# Fructose-bisphosphate aldolase class 1 (fda) in Staphylococcus aureus [Q2FV17]

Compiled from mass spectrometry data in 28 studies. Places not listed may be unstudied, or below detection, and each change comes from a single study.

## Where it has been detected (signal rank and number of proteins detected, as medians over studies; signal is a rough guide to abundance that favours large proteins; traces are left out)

cultured cells	#43 of 1300 (22 studies, middle half 14 to 58)
kidney abscess (Mus musculus with Staphylococcus aureus)	#940 of 2100 (1 study)

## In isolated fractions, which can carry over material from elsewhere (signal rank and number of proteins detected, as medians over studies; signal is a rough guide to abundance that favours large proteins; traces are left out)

cultured cells, cell surface	#4 of 630 (2 studies, 3 to 6)
cultured cells, cytoplasm	#33 of 730 (1 study)
cultured cells, insoluble fraction	#53 of 600 (1 study)
cultured cells, culture medium	#71 of 590 (3 studies, 27 to 99)

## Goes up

0.39 µM I16 vs DMSO, exponential phase, in Staphylococcus aureus NCTC 8325 cultures in exponential growth phase: 1.7× (n=3)
3.13 µM I16 vs DMSO, exponential phase, in Staphylococcus aureus NCTC 8325 cultures in exponential growth phase: 1.6× (n=3)
500 µM 2,2-dipyridyl (6 h) vs untreated, in Staphylococcus aureus USA300 LAC wild-type cells grown in TSB: 2.3× (n=3)
16 h vs 3 h of growth, in cells of Staphylococcus aureus USA300 LAC grown in TSB: 1.9× (n=4)

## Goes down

A549 cell infection environment vs TSB medium, in ciprofloxacin-sensitive Staphylococcus aureus (strain NCTC 8325 background): 1.5× (n=3)
ciprofloxacin-resistant vs ciprofloxacin-sensitive strain, both in TSB medium, in ciprofloxacin-resistant Staphylococcus aureus (strain NCTC 8325 background) vs ciprofloxacin-sensitive Staphylococcus aureus (strain NCTC 8325 background): 2× (n=3)
monensin-resistant mutant 3 vs susceptible parent strain, in Staphylococcus aureus USA300 JE2 strains grown in Mueller-Hinton broth: 1.4× (n=2)
growth in milk vs growth on BHI, in Staphylococcus aureus JE2 (MRSA) cultures grown on agar: 2.6× (n=5)
growth in milk vs growth on bovine serum, in Staphylococcus aureus JE2 (MRSA) cultures grown on agar: 3.2× (n=5)

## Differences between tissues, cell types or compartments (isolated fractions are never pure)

abscess vs cortex, 4 days post infection, in Mus musculus: quantified only in Abscess 4 dpi (n=3)

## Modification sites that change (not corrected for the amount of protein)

S22 phosphorylation (Q2FV17): acidic pH 5.5 vs pH 7.4, wild type, in Staphylococcus aureus NCTC 8325 cells: 2.6× lower (n=4)
Y40 phosphorylation (Q2FV17): stp deletion vs wild type, both at pH 5.5, in Staphylococcus aureus NCTC 8325 cells: 1.8× lower (n=4)